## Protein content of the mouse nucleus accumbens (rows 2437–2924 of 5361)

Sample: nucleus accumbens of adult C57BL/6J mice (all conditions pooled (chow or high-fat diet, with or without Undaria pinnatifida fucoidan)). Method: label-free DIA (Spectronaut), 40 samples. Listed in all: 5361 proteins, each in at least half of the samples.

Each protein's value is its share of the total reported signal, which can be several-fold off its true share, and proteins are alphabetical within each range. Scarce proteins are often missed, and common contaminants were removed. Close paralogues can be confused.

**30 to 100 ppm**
Abhd4 [Q8VD66]
Adam10 [O35598]
Akt2 [Q60823]
Amacr [O09174]
Anp32e [P97822]
Anxa2 [P07356]
Aplp2 [Q06335]
Arhgap26 [Q6ZQ82]
Arhgap5 [P97393]
Arhgef6 [Q8K4I3]
Arih1 [Q9Z1K5]
Arl15 [Q8BGR6]
Armc10 [Q9D0L7]
Armt1 [A6H630]
Atat1 [Q8K341]
Atl3 [Q91YH5]
Bax [Q07813]
Bcr [Q6PAJ1]
Brinp1 [Q920P3]
Bzw2 [Q91VK1]
C1ql3 [Q9ESN4]
Ca14 [Q9WVT6]
Calcoco1 [Q8CGU1]
Cbs [Q91WT9]
Cd82 [P40237]
Celf4 [Q7TSY6]
Chmp6 [P0C0A3]
Chrm4 [P32211]
Cirbp [P60824]
Cit [P49025]
Clasp1 [A0A087WNW8]
Clns1a [Q923F1]
Cnot10 [Q8BH15]
Cntfr [O88507]
Cntnap5a [Q0V8T9]
Commd9 [Q8K2Q0]
Coq3 [Q8BMS4]
Cpeb3 [Q7TN99]
Cspg5 [Q71M36]
Ctsa [P16675]
Cxx1a [Q9D1F0]
Dctn6 [Q9WUB4]
Ddx17 [Q501J6]
Ddx19a [Q61655]
Denr [Q9CQJ6]
Dgke [Q9R1C6]
Dhrs13 [Q5SS80]
Dhrs7 [Q9CXR1]
Dmd [A2A9Z1]
Dock4 [P59764]
Dr1 [Q91WV0]
Dtx3 [Q80V91]
Dynlrb1 [P62627]
Eif3i [Q9QZD9]
Elfn2 [Q68FM6]
Elmo1 [Q8BPU7]
Enpp6 [Q8BGN3]
Eogt [Q8BYW9]
Ergic1 [Q9DC16]
Exoc6b [A6H5Z3]
Faf2 [Q3TDN2]
Fam114a2 [Q8VE88]
Fam171a1 [A2ATK9]
Fam210a [Q8BGY7]
Fdps [Q920E5]
Fgf1 [P61148]
Flnb [Q80X90]
Fnta [Q61239]
Folh1 [O35409]
Fsd1l [Q8BYN5]
Fxn [O35943]
Fxr2 [Q6P5B5]
G3bp1 [P97855]
Gabarapl1 [Q8R3R8]
Gabrb3 [P63080]
Gatc [Q8CBY0]
Gcn1 [E9PVA8]
Gga3 [Q8BMI3]
Ggct [Q9D7X8]
Gm20521 [D3Z5F7]
Grin1 [P35438]
H3c2 [P84228]
Hccs [P53702]
Hcn1 [O88704]
Hdac2 [P70288]
Hmgcs2 [P54869]
Igf2r [Q07113]
Iqsec2 [Q5DU25]
Itfg1 [Q99KW9]
Itgb1 [P09055]
Itm2c [Q91VK4]
Kalrn [A2CG49]
Kcna4 [Q61423]
Kif5a [P33175]
Kifap3 [P70188]
Lamp2 [P17047]
Lars2 [Q8VDC0]
Lgmn [O89017]
Lnpep [Q8C129]
Lpgat1 [Q91YX5]
Magi1 [Q6RHR9]
Maip1 [Q8BHE8]
Map6d1 [Q14BB9]
Mblac1 [Q8BWY4]
Mlycd [Q99J39]
Mrps27 [Q8BK72]
Msi2 [Q920Q6]
Mtx1 [P47802]
Myl12b [Q3THE2]
Naa25 [Q8BWZ3]
Nars2 [Q8BGV0]
Nat14 [Q8BVG8]
Ncoa7 [Q6DFV7]
Nek9 [Q8K1R7]
Niban2 [Q8R1F1]
Nlgn2 [Q69ZK9]
Nme3 [Q9WV85]
Nrxn2 [E9Q7X7]
Nsmf [Q99NF2]
Nudt16 [Q6P3D0]
Nudt18 [Q3U2V3]
Osbp2 [Q5QNQ6]
Papss1 [Q60967]
Pbx1 [P41778]
Pcmtd1 [P59913]
Pcsk2 [P21661]
Pdcl3 [Q8BVF2]
Pde12 [Q3TIU4]
Pdlim1 [O70400]
Pgbd5 [D3YZI9]
Phb1 [P67778]
Pi4k2a [Q2TBE6]
Pitpnb [P53811]
Plbd2 [Q3TCN2]
Plppr3 [Q7TPB0]
Plxnb2 [B2RXS4]
Plxnd1 [Q3UH93]
Pnpla8 [Q8K1N1]
Ppat [Q8CIH9]
Ppp1r3g [Q9CW07]
Pqbp1 [Q91VJ5]
Prrt1 [O35449]
Ptp4a2 [O70274]
Q9CPS8 – Small membrane A-kinase anchor protein
Rab11fip5 [Q8R361]
Rabgap1l [A6H6A9]
Rabgef1 [Q9JM13]
Rad23a [P54726]
Rae1 [Q8C570]
Rasgrf1 [P27671]
Rasgrp2 [Q9QUG9]
Rbbp5 [Q8BX09]
Rexo2 [Q9D8S4]
Rims3 [Q80U57]
Rnf141 [Q99MB7]
Rnf214 [Q8BFU3]
Rps15 [P62843]
Rps21 [Q9CQR2]
Rps27 [Q6ZWU9]
Sar1b [Q9CQC9]
Sart3 [Q9JLI8]
Scarb2 [O35114]
Scrg1 [O88745]
Sephs2 [P97364]
Serpina1c [Q00896]
Serpini1 [O35684]
Sf3a3 [Q9D554]
Skic8 [Q9ERF3]
Slc1a4 [O35874]
Slc4a10 [B1AWV9]
Sncg [Q9Z0F7]
Snrpa1 [P57784]
Snx17 [Q8BVL3]
Sorbs1 [E9QNA7]
Sphk2 [Q9JIA7]
Srp14 [P16254]
Srp54 [P14576]
Stard10 [Q9JMD3]
Strip1 [Q8C079]
Stxbp6 [Q3TYA4]
Syap1 [Q9D5V6]
Tamm41 [Q3TUH1]
Tfam [P40630]
Them6 [Q80ZW2]
Thtpa [Q8JZL3]
Timm50 [Q9D880]
Tk2 [Q9R088]
Tkfc [Q8VC30]
Tmed10 [Q9D1D4]
Tmem178b [M0QWJ9]
Tmpo [Q61029]
Tpmt [O55060]
Trappc6b [Q9D289]
Ttc1 [Q91Z38]
Ttll12 [Q3UDE2]
Tuba8 [Q9JJZ2]
Tyro3 [P55144]
Ube2r2 [Q6ZWZ2]
Ube4b [Q9ES00]
Ublcp1 [Q8BGR9]
Uck1 [A2AN37]
Unc13a [Q4KUS2]
Uqcc1 [Q9CWU6]
Usp32 [F8VPZ3]
Usp47 [Q8BY87]
Vps13c [Q8BX70]
Vps35l [Q8BWQ6]
Vti1b [Q91XH6]
Wars2 [Q9CYK1]
Washc4 [Q3UMB9]
Wdr11 [Q8K1X1]
Wdr26 [E0CYH4]
Wdr91 [Q7TMQ7]
Wnk3 [Q80XP9]
Zyg11b [Q3UFS0]

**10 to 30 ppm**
Abcb1a [P21447]
Abcb7 [Q61102]
Abcf1 [Q6P542]
Ace [P09470]
Adgrb1 [Q3UHD1]
Ak2 [Q9WTP6]
Amdhd2 [Q8JZV7]
Ank1 [Q02357]
Anln [Q8K298]
Ap1s2 [Q9DB50]
Ap3b1 [Q9Z1T1]
Apip [Q9WVQ5]
Araf [E9Q0P8]
Arf4 [P61750]
Arfgap2 [Q99K28]
Arhgef11 [Q68FM7]
Arhgef12 [Q8R4H2]
Arl6ip1 [Q9JKW0]
Arpin [Q9D0A3]
Atad1 [Q9D5T0]
Atad3a [Q925I1]
Atp6v1g2 [Q9WTT4]
Atxn2 [O70305]
Bcas1 [Q80YN3]
Bcas2 [Q9D287]
Bcl2l1 [Q64373]
Bltp1 [A2AAE1]
Bltp3b [A2RSJ4]
Brsk1 [Q5RJI5]
Btbd8 [D3YUB6]
C4b [P01029]
Camk2g [Q923T9]
Camlg [P49070]
Caprin1 [Q60865]
Castor2 [Q8CAB8]
Cdc42ep4 [Q9JM96]
Cep170b [Q80U49]
Cfap418 [Q3UJP5]
Chd4 [Q6PDQ2]
Chid1 [Q922Q9]
Chm [Q9QXG2]
Chmp3 [Q9CQ10]
Clcn6 [O35454]
Clptm1 [Q8VBZ3]
Cnksr2 [Q80YA9]
Cnr1 [P47746]
Commd10 [Q8JZY2]
Commd3 [Q63829]
Coq6 [Q8R1S0]
Cpd [O89001]
Cpped1 [Q8BFS6]
Crbn [Q8C7D2]
Creld1 [Q91XD7]
Crtc1 [Q68ED7]
Csdc2 [Q91YQ3]
Csnk1g3 [Q8C4X2]
Ctdp1 [Q7TSG2]
Cyp2d22 [Q9JKY7]
D3Ertd751e [Q8BGN2]
Dbi [P31786]
Ddhd1 [F8WHP5]
Ddx42 [Q810A7]
Ddx50 [Q99MJ9]
Dis3l2 [Q8CI75]
Dlgap2 [Q8BJ42]
Dmxl1 [Q6PNC0]
Dnajb2 [Q9QYI5]
Dock9 [E9QMR2]
Dpm1 [O70152]
Dpp7 [Q9ET22]
Drap1 [Q9D6N5]
Dus3l [Q91XI1]
Dym [Q8CHY3]
Ehbp1 [Q69ZW3]
Eif1 [P48024]
Eif1ax [Q8BMJ3]
Eif2a [Q8BJW6]
Eif2b5 [Q8CHW4]
Eif3m [Q99JX4]
Elavl2 [B1AXZ4]
Elp4 [Q9ER73]
Elp5 [Q99L85]
Emd [O08579]
Epb41 [P48193]
Evl [F8WJB9]
FAM120A [Q6A0A9]
Fam171b [Q14CH0]
Fbxl15 [Q91W61]
Fbxo3 [Q9DC63]
Fcsk [Q7TMC8]
Fga [E9PV24]
Fgb [Q8K0E8]
Fhit [E9PZ91]
Fntb [Q8K2I1]
Fxyd6 [Q9D164]
Gabbr1 [Q9WV18]
Gdpgp1 [Q3TLS3]
Glg1 [Q61543]
Gnb4 [P29387]
Grm5 [Q3UVX5]
Gskip [Q8BGR8]
Gsn [P13020]
H1-2 [P15864]
H1-4 [P43274]
Hapln1 [Q9QUP5]
Hbs1l [Q69ZS7]
Hddc2 [Q3SXD3]
Hecw2 [Q6I6G8]
Hip1 [Q8VD75]
Hnrnpul1 [Q8VDM6]
Ica1 [P97411]
Igbp1 [Q61249]
Ighm [P01872]
Igsf11 [P0C673]
Ilf3 [Q9Z1X4]
Ilk [O55222]
Ilvbl [Q8BU33]
Inpp5f [Q8CDA1]
Ipcef1 [Q5DU31]
Kctd16 [Q5DTY9]
Ksr1 [Q61097]
Kyat1 [Q8BTY1]
Lactb2 [Q99KR3]
Lgi3 [Q8K406]
Lingo2 [Q3URE9]
Lphn3 [D3YTW7]
Lrrc4c [Q8C031]
Lrrc8a [Q80WG5]
Lsm1 [Q8VC85]
Lsm12 [Q9D0R8]
Lysmd2 [G3X915]
Lzic [Q8K3C3]
Magi2 [Q9WVQ1]
Manf [Q9CXI5]
Map2k7 [Q8CE90]
Map7d2 [A2AG50]
Mark1 [Q8VHJ5]
Med4 [Q9CQA5]
Metap1 [Q8BP48]
Mipep [A6H611]
Mlf2 [Q99KX1]
Mms19 [Q9D071]
Mob2 [Q8VI63]
Mocs3 [A2BDX3]
Mpdu1 [Q9R0Q9]
Mri1 [Q9CQT1]
Mterf2 [Q8BKY8]
Mug1 [P28665]
Mvb12b [Q6KAU4]
Myh9 [Q8VDD5]
Naa35 [Q6PHQ8]
Naa50 [Q6PGB6]
Naga [Q9QWR8]
Nanp [Q9CPT3]
Nck2 [O55033]
Nectin1 [Q9JKF6]
Neo1 [P97798]
Nqo1 [Q64669]
Nrbp1 [Q99J45]
Nrbp2 [Q91V36]
Nt5c3b [Q3UFY7]
Nudt9 [Q8BVU5]
Numb [Q9QZS3]
Nup205 [B9EJ54]
Nxf1 [Q99JX7]
Nyap2 [Q8BM65]
Osbpl11 [Q8CI95]
P2ry12 [Q9CPV9]
Paox [Q8C0L6]
Parva [Q9EPC1]
Pcnp [Q6P8I4]
Pdcd4 [Q61823]
Pdlim5 [Q8CI51]
Pdzd8 [B9EJ80]
Pfdn4 [E9Q6U4]
Phkg2 [Q9DB30]
Pik3c3 [Q6PF93]
Pik3r1 [P26450]
Plcb4 [Q91UZ1]
Plcd1 [Q8R3B1]
Plekha1 [Q8BUL6]
Plin3 [Q9DBG5]
Plxna2 [P70207]
Pnck [Q9QYK9]
Pnma8b [G3X9N3]
Pomgnt2 [Q8BW41]
Ppih [A2BGI8]
Ppp4c [P97470]
Ppp4r3a [Q6P2K6]
Ppp6r3 [Q922D4]
Prelid3a [Q8VE85]
Psme2 [G3X9V0]
Psme3 [P61290]
Psmg1 [Q9JK23]
Ptcd1 [Q8C2E4]
Ptn [P63089]
Ptprf [A2A8L5]
Ptprn [Q60673]
Ptprr [Q62132]
Ptrhd1 [D3Z4S3]
Q9D9H8 – Mitochondrial protein C2orf69 homolog
Rabac1 [Q9Z0S9]
Ralgapa1 [Q6GYP7]
Ranbp9 [P69566]
Rasa3 [Q60790]
Rasgrf2 [P70392]
Rbfox1 [Q9JJ43]
Rbm14 [Q8C2Q3]
Rbmxl1/Rbmx [Q91VM5]
Reep1 [Q8BGH4]
Ripor1 [Q68FE6]
Rlbp1 [Q9Z275]
Rpl10 [Q6ZWV3]
Rpl10a [Q5XJF6]
Rpl21 [O09167]
Rpl32 [P62911]
Rpl35 [Q6ZWV7]
Rpl36 [P47964]
Rps20 [P60867]
Rps6ka5 [Q8C050]
Rufy1 [Q8BIJ7]
S1pr1 [O08530]
Scn3a [A2ASI5]
Scn4b [Q7M729]
Sec24a [Q3U2P1]
Sephs1 [Q8BH69]
Sez6l [Q6P1D5]
Sh3kbp1 [Q8R550]
Shank3 [Q4ACU6]
Sirt3 [Q8R104]
Slc22a17 [Q9D9E0]
Slc27a4 [Q91VE0]
Slc30a1 [Q60738]
Slc6a7 [Q6PGE7]
Slc6a9 [P28571]
Slc7a5 [Q9Z127]
Smarcb1 [Q9Z0H3]
Smpd1 [Q04519]
Snap29 [Q9ERB0]
Snrnp200 [Q6P4T2]
Snx15 [Q91WE1]
Sorcs2 [Q9EPR5]
Sorcs3 [Q8VI51]
Spata2l [Q8BNN1]
Spon1 [Q8VCC9]
Stambpl1 [Q76N33]
Stat1 [P42225]
Stat5a [P42230]
Stum [Q0VBF8]
Sumo1 [P63166]
Synpr [Q8BGN8]
Tbcd [Q8BYA0]
Tbce [Q8CIV8]
Tmed8 [Q3UHI4]
Tomm34 [Q9CYG7]
Tp53bp1 [P70399]
Tpd52l1 [O54818]
Tph2 [Q8CGV2]
Trappc11 [B2RXC1]
Tspan9 [Q8BJU2]
Tubgcp2 [Q921G8]
Txndc9 [Q9CQ79]
Ubap1 [Q8BH48]
Ubfd1 [Q78JW9]
Usp24 [B1AY13]
Usp8 [Q80U87]
Vps13a [Q5H8C4]
Vps4a [Q8VEJ9]
Wrnip1 [Q91XU0]
Xpot [Q9CRT8]
Zer1 [Q80ZJ6]
Zmiz2 [Q8CIE2]
Znrd2 [P56873]